StAR related lipid transfer domain containing 7 (STARD7) in Sus scrofa

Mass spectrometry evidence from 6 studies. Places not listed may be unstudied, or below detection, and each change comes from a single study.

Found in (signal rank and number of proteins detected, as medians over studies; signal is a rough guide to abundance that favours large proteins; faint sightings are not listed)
- left ventricle | no. 1200 of 5000 (1 study)
- right ventricle | no. 1400 of 5000 (1 study)
- heart left ventricle | no. 1700 of 3500 (1 study)
- right atrium | no. 2100 of 5200 (1 study)
- left atrium | no. 2200 of 5200 (1 study)
- longissimus dorsi muscle | no. 3000 of 5100 (1 study)
- pituitary gland | no. 4000 of 6400 (1 study)
- pancreas | no. 4200 of 6000 (1 study)
- pancreatic ductal organoids | no. 5500 of 8300 (1 study)

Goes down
- 6 months vs 0 months old, large-body Lijiang pigs [longissimus dorsi muscle of large-body Lijiang pigs]: quantified only in large 0 mo (n=3)
- 6 months vs 0 months old, small-body Lijiang pigs [longissimus dorsi muscle of small-body Lijiang pigs]: quantified only in small 0 mo (n=3)